Title: BRI1 – Brassinosteroid LRR receptor kinase BRI1, Oryza sativa

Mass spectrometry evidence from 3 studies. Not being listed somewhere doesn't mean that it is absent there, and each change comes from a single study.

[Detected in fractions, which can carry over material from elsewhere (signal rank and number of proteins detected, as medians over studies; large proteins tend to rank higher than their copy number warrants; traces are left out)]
leaf sheath, plasma membrane [no. 140 of 1900 (1 study)]
etiolated seedling, plasma membrane [no. 300 of 1500 (1 study)]
shoot, extracellular vesicles [no. 830 of 3900 (1 study)]
shoot, extracellular vesicles (Oryza sativa with Rhizoctonia solani) [no. 970 of 3300 (1 study)]

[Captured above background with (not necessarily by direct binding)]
pull-downs from native extracts of 2-week-old rice seedlings; pull-down from GPX1-overexpressing line vs wild type: 3.6-fold (n=3)